Title: Serpinf1 (Pigment epithelium-derived factor) in Mus musculus

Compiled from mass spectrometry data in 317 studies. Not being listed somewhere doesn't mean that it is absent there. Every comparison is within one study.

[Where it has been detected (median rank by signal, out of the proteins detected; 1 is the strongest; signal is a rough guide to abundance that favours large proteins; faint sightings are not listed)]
tendon | no. 45 of 2300 (3 studies, 31 to 440)
amniotic fluid | no. 28 of 530 (1 study)
peripheral nerve | no. 120 of 2900 (1 study)
periodontal ligament | no. 56 of 500 (1 study)
cerebrospinal fluid | no. 76 of 900 (8 studies, middle half 63 to 97)
primary neurons | no. 280 of 9200 (1 study)
calvaria | no. 210 of 4600 (1 study)
ascites | no. 130 of 1500 (2 studies, 130 to 140)
urine | no. 140 of 1300 (2 studies, 8 to 260)
synovial fluid | no. 200 of 2000 (1 study)
humerus | no. 74 of 240 (1 study)
forepaw | no. 280 of 3500 (1 study)
blood serum | no. 120 of 520 (5 studies, 69 to 180)
efferent mesenteric lymph | no. 100 of 350 (1 study)
cornea (Mus musculus with Homo sapiens) | no. 170 of 830 (1 study)
cornea | no. 190 of 1000 (2 studies, 150 to 230)
afferent mesenteric lymph | no. 110 of 330 (1 study)
bronchoalveolar lavage fluid | no. 290 of 1900 (2 studies, 250 to 340)
blood plasma | no. 150 of 450 (18 studies, middle half 120 to 160)
aortic arch | no. 300 of 1700 (1 study)
cochlea | no. 290 of 1300 (1 study)
blood plasma (Mus musculus with Candida albicans) | no. 200 of 450 (1 study)
subcutaneous white adipose tissue | no. 770 of 6100 (3 studies, 640 to 1100)
back skin | no. 600 of 3600 (1 study)
sciatic nerve | no. 770 of 5500 (6 studies, 89 to 1500)
paw skin | no. 920 of 6900 (2 studies, 690 to 1100)
tenocytes | no. 880 of 6200 (1 study)
skin | no. 580 of 2600 (4 studies, 180 to 2000)
cortico-hippocampal neurons | no. 710 of 3800 (1 study)
flexor digitorum brevis muscle | no. 480 of 1700 (1 study)
diaphragm | no. 1000 of 6100 (1 study)
muscle-tendon junction | no. 780 of 3400 (1 study)
primary myoblasts | no. 940 of 5000 (2 studies, 440 to 1500)
skeletal muscle endothelial cells | no. 380 of 810 (1 study)
brain interstitial fluid | no. 310 of 510 (1 study)
lymph node fibroblastic reticular cells | no. 720 of 2800 (1 study)
subcutaneous adipose tissue | no. 1100 of 6200 (2 studies, 640 to 1500)
soleus muscle | no. 920 of 4200 (7 studies, 430 to 1600)
pelvis | no. 1100 of 6100 (1 study)
forearm bone | no. 1100 of 6400 (1 study)
gonadal adipose tissue | no. 1200 of 6400 (1 study)
cecal contents (microbial community with Mus musculus) | no. 640 of 1800 (1 study)
orthotopic ovarian tumor | no. 460 of 930 (1 study)
thoracic aorta | no. 1300 of 7900 (1 study)
cardiomyocytes | no. 1100 of 5500 (1 study)
lung endothelial cells | no. 470 of 900 (1 study)
femur | no. 980 of 3700 (2 studies, 9 to 2000)
epididymal white adipose tissue | no. 1100 of 4800 (5 studies, 810 to 2100)
aorta | no. 970 of 3600 (5 studies, 740 to 2200)
pancreatic ductal adenocarcinoma xenograft (Homo sapiens with Mus musculus) | no. 890 of 2800 (1 study)
embryo head | no. 1400 of 7400 (1 study)
Hoxb8-FL cells | no. 880 of 2600 (1 study)
superior mesenteric artery | no. 850 of 2400 (1 study)
back skin dermis | no. 780 of 1900 (1 study)
heart endothelial cells | no. 530 of 820 (1 study)
visceral adipose tissue | no. 1500 of 6300 (2 studies, 710 to 2300)
gastrocnemius muscle | no. 1400 of 4700 (2 studies, 950 to 1800)
mammary xenograft tumor (Homo sapiens with Mus musculus) | no. 1800 of 8100 (1 study)
tibialis anterior muscle | no. 1000 of 2500 (2 studies, 840 to 1200)
cecal submucosal edema | no. 960 of 2100 (1 study)
pancreatic islets | no. 1800 of 7200 (2 studies, 450 to 3200)
skeletal muscle | no. 1300 of 3700 (12 studies, middle half 1000 to 1400)
T cells | no. 1400 of 4000 (1 study)
saliva | no. 1200 of 2700 (1 study)
bone marrow-derived macrophages (Mus musculus with Mycobacterium avium) | no. 1000 of 2100 (1 study)
ear dermis | no. 1000 of 2000 (1 study)
extensor digitorum longus muscle | no. 1300 of 3400 (2 studies, 580 to 2100)
adipose tissue | no. 1900 of 6500 (1 study)
bone marrow-derived macrophages | no. 1900 of 6300 (4 studies, 830 to 3300)
aortic root | no. 1200 of 2400 (1 study)
muscle stem cells | no. 2100 of 6900 (1 study)
calvarial osteoblasts | no. 1800 of 4800 (1 study)
dorsal root ganglion | no. 2500 of 7900 (3 studies, 2400 to 2800)
lung fibroblasts | no. 2400 of 7100 (1 study)
fibroblasts | no. 2300 of 6400 (2 studies, 1700 to 2900)
embryonic fibroblasts | no. 2500 of 6700 (9 studies, middle half 1900 to 3500)
skin fibroblasts | no. 2200 of 5400 (1 study)
heart left ventricle | no. 2200 of 5000 (3 studies, 1400 to 2600)
right atrium | no. 2300 of 5500 (2 studies, 2100 to 2400)
left atrium | no. 2200 of 5300 (2 studies, 2200 to 2300)
stomach | no. 2700 of 7700 (3 studies, 2200 to 3900)
lung | no. 2500 of 6600 (11 studies, middle half 1500 to 3100)
splenic red pulp macrophages | no. 2500 of 6400 (1 study)
pericytes | no. 2200 of 5000 (1 study)
large intestine | no. 2800 of 7300 (1 study)
brown adipose tissue | no. 2400 of 5300 (6 studies, 2100 to 3700)
ovary | no. 2800 of 6900 (2 studies, 2300 to 3400)
muscle | no. 2000 of 3500 (2 studies, 1800 to 2300)
neuroblastoma tumor | no. 3200 of 8200 (2 studies, 2200 to 4100)
liver | no. 2600 of 5700 (47 studies, middle half 2200 to 3300)
pancreas | no. 3100 of 7900 (1 study)
glomerulus | no. 3000 of 7200 (2 studies, 2800 to 3300)
nucleus pulposus | no. 2300 of 4300 (1 study)
colon | no. 3300 of 8200 (4 studies, 2200 to 5800)
cortical thymic epithelial cells | no. 2000 of 2900 (1 study)
heart | no. 2500 of 4600 (15 studies, middle half 1900 to 3000)
cancer-associated fibroblasts | no. 2800 of 5500 (1 study)
bone marrow | no. 3300 of 7600 (2 studies, 3100 to 3600)
GT1-7 cells | no. 2400 of 3700 (1 study)
kidney | no. 3100 of 5900 (16 studies, middle half 2000 to 3800)
right ventricle | no. 3000 of 5000 (2 studies, 2600 to 3300)
NIH-3T3 cells | no. 3200 of 5700 (5 studies, 1500 to 4100)
left ventricle | no. 3100 of 4900 (4 studies, 2300 to 3800)
γδT17 cells | no. 3500 of 6100 (1 study)
cecum | no. 2900 of 4200 (1 study)
gonadal white adipocytes | no. 3900 of 7600 (1 study)
testis | no. 4100 of 8400 (3 studies, 4000 to 4800)
CD8+ T cells | no. 3800 of 7100 (3 studies, 880 to 5300)
lung tumor | no. 3100 of 4400 (1 study)
microglia | no. 4000 of 7400 (1 study)
cardiac outflow tract | no. 3800 of 6200 (1 study)
hepatocytes | no. 4100 of 7100 (2 studies, 4000 to 4200)
brain | no. 4200 of 7400 (3 studies, 1400 to 5900)
small intestine | no. 3600 of 5200 (1 study)
cortex | no. 4100 of 6700 (1 study)
C2C12 cells | no. 3900 of 6100 (2 studies, 3300 to 4500)
spleen | no. 4300 of 7400 (6 studies, 3000 to 5700)
hippocampus | no. 4500 of 7700 (3 studies, 3800 to 4800)
spinal cord | no. 4400 of 6900 (1 study)
ML-1 cells | no. 4500 of 7000 (1 study)
kidney tubules | no. 4500 of 6600 (1 study)
Th2 cells | no. 5000 of 7200 (1 study)

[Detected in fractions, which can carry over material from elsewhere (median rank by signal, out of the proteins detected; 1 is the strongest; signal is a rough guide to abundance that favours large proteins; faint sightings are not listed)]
9091 pancreatic cancer cells, culture medium | no. 12 of 2700 (1 study)
cultured cancer cell lines, extracellular vesicles | no. 17 of 1400 (1 study)
tail tendon, soluble fraction | no. 32 of 2600 (1 study)
Renca cells, extracellular vesicles | no. 19 of 840 (1 study)
pancreatic stellate cells, culture medium | no. 12 of 260 (1 study)
astrocytes, culture medium | no. 46 of 3400 (1 study)
reprogrammed hepatocytes, culture medium | no. 33 of 1700 (1 study)
brain endothelial cells, extracellular vesicles | no. 59 of 4900 (1 study)
dermal fibroblasts, culture medium | no. 19 of 510 (3 studies, 8 to 37)
blood plasma, extracellular vesicles | no. 34 of 1500 (1 study)
fibroblasts, culture medium | no. 40 of 1900 (2 studies, 28 to 52)
MC3T3-E1 osteoblasts, extracellular vesicles | no. 34 of 650 (1 study)
tail tendon, high salt/SDS extract | no. 49 of 1100 (1 study)
cytotoxic T cells, extracellular vesicles | no. 65 of 1500 (1 study)
3T3-J2 fibroblasts, culture medium | no. 55 of 1100 (1 study)
cerebrospinal fluid, depleted of abundant proteins | no. 26 of 220 (1 study)
C2C12 myotubes, culture medium | no. 64 of 1200 (1 study)
cancer-associated fibroblasts, culture medium | no. 110 of 3400 (1 study)
bone marrow neutrophils, neutrophil extracellular traps (Mus musculus with SFTS virus) | no. 130 of 4200 (1 study)
C2C12 cells, extracellular vesicles | no. 50 of 540 (1 study)
Tm1 cells, culture medium | no. 73 of 940 (1 study)
Melan-a cells, culture medium | no. 77 of 850 (1 study)
primary hepatocytes, culture medium | no. 180 of 2900 (1 study)
brain and spinal cord, myelin | no. 250 of 4400 (1 study)
mouse embryonic fibroblasts, extracellular vesicles | no. 69 of 280 (1 study)
blood serum, HDL | no. 110 of 610 (1 study)
embryonic fibroblasts, culture medium | no. 230 of 2300 (2 studies, 210 to 250)
blood serum, depleted of abundant proteins | no. 170 of 760 (4 studies, 88 to 190)
MC38 cells, culture medium | no. 340 of 1800 (1 study)
cortical cultures, culture medium | no. 420 of 2500 (1 study)
8661 pancreatic cancer cells, culture medium | no. 680 of 2600 (1 study)
T-cell blasts, exosomes | no. 900 of 3500 (1 study)
hippocampus, cytosol | no. 1400 of 7800 (1 study)
cerebral cortex, cytosol | no. 1600 of 8200 (1 study)
gonadal white adipocytes, culture medium | no. 1700 of 6900 (1 study)

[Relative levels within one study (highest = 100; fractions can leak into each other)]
tendon 100, muscle-tendon junction 40, skeletal muscle 16
kidney 100, liver 86, brain 34
subcutaneous white adipose tissue 100, gonadal adipose tissue 50, skeletal muscle 36, lung 29, down to brain 9
paw skin 100, sciatic nerve 84, dorsal root ganglion 39, dorsal spinal cord 33
fractions of 4T1 cells: small extracellular vesicles 100, 2800 g pellet 12, motile vesicles 10, large extracellular vesicles 6, down to blebbisomes 4

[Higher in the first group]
conditioned medium of lethally irradiated mouse 3T3-J2 fibroblast feeder cells | low-quality vs standard-quality feeder layer, medium at 6 h | 3-fold (n=3)
conditioned medium of lethally irradiated mouse 3T3-J2 fibroblast feeder cells | low-quality vs standard-quality feeder layer, medium at 16 h | 8.1-fold (n=3)
splenic follicular B cells from mice, sorted and activated in culture with anti-IgM and IL-4 for 24 h | Myc knockout vs control | 1.5-fold (n=3)
aorta arch of adult male Ldlr-/- mice | high-fat diet vs normal chow diet | 2.4-fold (n=5)
aorta segments of adult male Apoe-/- mice | angiotensin II infusion vs saline | 2.3-fold (n=48)
aorta segments of adult male Ldlr-/- mice | angiotensin II infusion vs saline | 3.3-fold (n=48)
aorta of Ldlr-deficient mice | high-fat diet vs regular chow diet, 3 months | 2.2-fold (n=4)
aorta of Ldlr-deficient mice | high-fat diet vs regular chow diet, 6 months | 2-fold (n=4)
primary B cells from mouse lymph nodes | MYCi361 vs untreated, both activated | 1.9-fold (n=3)
splenic CD23+ B cells from mice, purified and stimulated in vitro | TLR9 ligand added vs none, in wild-type B cells stimulated with anti-IgM and anti-CD40 | 1.7-fold (n=4)
splenic CD23+ B cells from mice, purified and stimulated in vitro | TLR9 ligand added vs none, in Rock1 knockout B cells stimulated with anti-IgM and anti-CD40 | 2.1-fold (n=4)
interscapular brown adipose tissue of mice | high-fat diet vs normal chow diet | 1.5-fold (n=4)
conditioned serum-free medium of differentiated C2C12 myotubes | insulin (10 nM, 6 h) vs untreated | 1.8-fold (n=5)
C2C12 mouse myotubes | sorafenib vs DMSO | 16-fold (n=3)
conditioned Opti-MEM medium (secretome) of doxycycline-induced Cas9 mouse embryonic fibroblasts | Dmxl1 and Dmxl2 double knockout vs control sgRNA | 37-fold (n=5)
mouse EPP2 pancreatic cancer cells with doxycycline-induced Cas9 | Ctu1 knockout vs control, both DMSO | 1.6-fold (n=5)
mouse EPP2 pancreatic cancer cells with doxycycline-induced Cas9 | Elp3 knockout vs control, both DMSO | 1.7-fold (n=5)
J774.2 mouse macrophage cells | Mycobacterium tuberculosis infection (MOI 5, 24 h) vs uninfected | 1.7-fold (n=3)
kidney of adult mice | unilateral ureteral obstruction vs sham operation | 49-fold (n=5)
kidney of male mice | ischemia-reperfusion injury vs sham, both on control diet | 1.9-fold (n=3)
kidney of male mice | ischemia-reperfusion injury vs sham, both on methionine-deprived diet | 2-fold (n=3)
kidney of mice with hepatocyte-specific Uox deletion and control mice | liver-specific Uox knockout vs control | 2.4-fold (n=6)
mitochondria isolated from liver of adult C3H/HeJ mice | DEN-induced tumor vs saline-treated liver | 3.5-fold (n=8)
livers of adult female mice after 24 h fasting | hepatocyte Tsc1 knockout with RagA GTP vs wild type | 1.6-fold (n=4)
liver of mice | advanced NASH (fibrotic) vs normal | 2-fold (n=8)
lung tissue of mice | bleomycin vs saline, in Vcan heterozygous mice | 3.9-fold (n=3)
lung of adult C57BL/6J mice | bleomycin (21 days) vs PBS, in wild type | 1.5-fold (n=3)
quiescent primary lung fibroblasts from mice, grown to confluence in culture | 32 °C vs 37 °C, both in 350 mOsm/l medium | 2-fold (n=2)
matrix vesicles isolated from extracellular matrix of MC3T3-E1 mouse osteoblast cultures | day 21 vs day 7 of osteogenic differentiation | 1.3-fold (n=3)
mouse NIH-3T3 fibroblasts | valinomycin vs vehicle | 2.2-fold (n=3)
pancreas of mice | cerulein-induced acute pancreatitis vs sham | 2.1-fold (n=6)
proximal colon of mice | treated vs untreated | 2-fold (n=8)
right ventricle of mice | Pkp2 conditional knockout vs control | 1.6-fold (n=5)
spleen of C57BL/6J mice | 4 weeks vs 1 week of age | 1.5-fold (n=10)
superior mesenteric artery of 14-week-old mice | smooth muscle-specific LRP1 knockout vs wild type | 5.6-fold (n=4)
tears of adult female mice | corneal abrasion (18 h) vs basal, in Pax6+/+ mice | quantified only in Female WT abraded (n=5)
tears of adult female mice | corneal abrasion (18 h) vs basal, in Pax6+/- mutant mice | 5-fold (n=5)
testis of 21-month-old male C57BL/6J mice | young plasma sEV injection vs PBS injection | 1.6-fold (n=4)
24 h urine collections from adult LRP2(fl/fl);apoE-Cre mice | proximal tubule megalin deletion vs Cre-negative control, before cardiac arrest and CPR | 39-fold (n=2)
visceral white adipose tissue of adult male C57BL/6 mice | high-fat diet vs control diet | 1.7-fold (n=6)
visceral white adipose tissue of adult male C57BL/6 mice | high-fat diet in low responders vs control diet | 1.6-fold (n=6)

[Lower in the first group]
secreted proteins in concentrated culture supernatant of mouse 9091 pancreatic cancer cells | trametinib plus nintedanib (3 days) vs untreated | 2.8-fold (n=3)
secreted proteins in concentrated culture supernatant of mouse 9091 pancreatic cancer cells | trametinib plus nintedanib (7 days) vs untreated | 2.2-fold (n=3)
primary B cells from mouse lymph nodes | activated vs naive | 10-fold (n=3)
CD19+ B cells sorted from lymph nodes of adult C57BL/6 mice | LPS and IL-4 (24 h) vs naive | 4.2-fold (n=3)
B cells purified from lymph nodes of adult C57BL/6 mice | anti-CD40 (40 h) vs naive | 4.2-fold (n=3)
B cells purified from lymph nodes of adult C57BL/6 mice | anti-IgM + anti-CD40 + IL-4 (40 h) vs naive | 6.5-fold (n=3)
blood plasma of C57BL/6 (Black) mice | 5 days after Trypanosoma brucei brucei infection vs before infection, in control Black mice | 3.4-fold (n=4)
blood plasma of haptoglobin-knockout mice | 5 days after Trypanosoma brucei brucei infection vs before infection, in haptoglobin-knockout mice | 3.2-fold (n=4)
blood plasma of C57BL/6 (Black) mice | 12 days after Trypanosoma brucei brucei infection vs before infection, in control Black mice | 2.1-fold (n=3)
blood plasma of haptoglobin-knockout mice | 12 days after Trypanosoma brucei brucei infection vs before infection, in haptoglobin-knockout mice | 1.6-fold (n=3)
small-protein-enriched blood plasma of male C57BL/6J mice | cold (5 °C) vs thermoneutral (30 °C), 3 weeks | 1.6-fold (n=8)
bronchoalveolar lavage fluid of mice | LPS (48 h) vs unchallenged, wild type mice | 1.8-fold
bronchoalveolar lavage fluid of mice | LPS (48 h) vs unchallenged, mannose receptor knockout mice | 1.7-fold
primary CD4+ T cells from mice transduced with a Foxk1 vector vs primary CD4+ T cells from mice transduced with an empty vector | FOXK1 overexpression vs empty vector, both activated with CD3/CD28 for 24 h | 1.6-fold (n=4)
cochleae of male BALB/c mice vs cochleae of adult male BALB/c mice | neonatal vs normal-hearing adult | 1.5-fold (n=3)
mouse embryonic fibroblasts with wild-type eIF2α (S/S) | 200 nM halofuginone (5 h) vs untreated, in eIF2α S/S cells | 2.1-fold (n=2)
forepaws of mice | RDEB vs wild type, 3-4 weeks old | 1.9-fold (n=3)
forepaws of mice | RDEB vs wild type, 10 weeks old | 2-fold (n=3)
medium conditioned for 24 h by gonadal white adipose tissue adipocytes from high-fat-diet-fed mice | medium from Atg7 knockout adipocytes vs medium from wild type adipocytes, both on high-fat diet | 4.2-fold (n=4)
conditioned medium (secretome) of cultured wild-type mouse hepatocytes | TGFB1 vs untreated, in wild-type hepatocytes | 1.6-fold (n=4)
liver of mice | liver-specific Lonp1 knockout vs wild type | 2.4-fold (n=3)
lung of adult C57BL/6J mice | Adh5 knockout vs wild type, both bleomycin-treated | 1.3-fold (n=3)
quiescent primary lung fibroblasts from mice, grown to confluence in culture | 450 mOsm/l medium vs 350 mOsm/l control, both at 37 °C | 1.6-fold (n=2)
cultured primary mouse mast cells | IL-4 and IL-33 vs untreated | 1.9-fold (n=4)
conditioned medium of cultured pancreatic cancer cells derived from KPCP mouse tumors | BB94 vs DMSO | 1.6-fold (n=3)
paw skin (dermis and epidermis) of C57BL/6J mice | 14-week-old vs 4-week-old females | 2.5-fold (n=4)
cultured NG2-positive pericytes from mouse skin | siRNA knockdown vs negative control siRNA | 1.8-fold (n=3)
serum-free conditioned medium of mouse RAW264.7 macrophage cells | DMXAA (4 h) vs DMSO | 3-fold (n=3)
myofibrillar fraction of gastrocnemius muscle of male CD2F1 mice | C26 cancer cachexia vs saline-injected control | 2.1-fold (n=6)
skeletal muscle of C57BL/6N mice | CAG-TFAM overexpression vs control | 2.6-fold (n=4)
back skin of adult mice | imiquimod with vehicle gel vs vehicle gel only | 1.8-fold (n=6)
tail tendon of 18-week-old female C57BL/6J mice, high-salt and SDS extract fraction | oim/oim vs wild type, C57BL/6J background | 11-fold (n=3)
white adipose tissue of mice | 5% protein vs 20% protein diet, both high-carbohydrate, wild type | 1.7-fold (n=4)

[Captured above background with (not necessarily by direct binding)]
lysosome immunoprecipitates from liver of adult mice | LysoTag (L+) lysosome IP vs control (L-) IP | 59-fold (n=3)

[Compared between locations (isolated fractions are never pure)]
extracellular vesicles from mouse 4T1 breast cancer cells | MoVes vs small EVs | 9.4-fold lower (n=3)
Mus musculus | distal vs proximal colon epithelium | 2-fold higher (n=4)
Mus musculus | kidney vs brain | 2.9-fold higher (n=2)
Mus musculus | liver vs brain | 2.5-fold higher (n=2)
heart tissue of mice | right atrium vs right ventricle | 1.8-fold higher (n=3)
Mus musculus T-cell blasts | TIS vs parental cell lysate | quantified only in CD4 TIS (n=3)
Mus musculus T-cell blasts | exosomes vs parental cell lysate | quantified only in CD4 exosomes (n=3)
soleus muscle of mice, dissected into parts | tendon vs central muscle | 6.1-fold higher (n=4)
soleus muscle of mice, dissected into parts | tendon vs muscle-tendon junction | 2.3-fold higher (n=4)